# Eukaryotic translation initiation factor 4E, putative (PF3D7_0111800) in Plasmodium falciparum

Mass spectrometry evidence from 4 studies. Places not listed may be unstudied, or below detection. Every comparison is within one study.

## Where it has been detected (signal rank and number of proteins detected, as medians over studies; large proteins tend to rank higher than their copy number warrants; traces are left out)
asexual blood stage (Plasmodium falciparum with Homo sapiens) [no. 1100 of 5900 (1 study)]
gametocytes [no. 1400 of 4300 (1 study)]
cultured cells [no. 1600 of 3800 (2 studies, 1000 to 2100)]

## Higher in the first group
GID2 knockout vs wild type — Plasmodium falciparum parasites in cultured human red blood cells, whole cell lysate — 2× (n=5)

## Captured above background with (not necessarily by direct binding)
SPM3-BirA*-GFP pull-down vs parental control pull-down — streptavidin pull-downs from Plasmodium falciparum 3D7-iGP stage III gametocytes grown in human erythrocytes — 2.2× (n=3)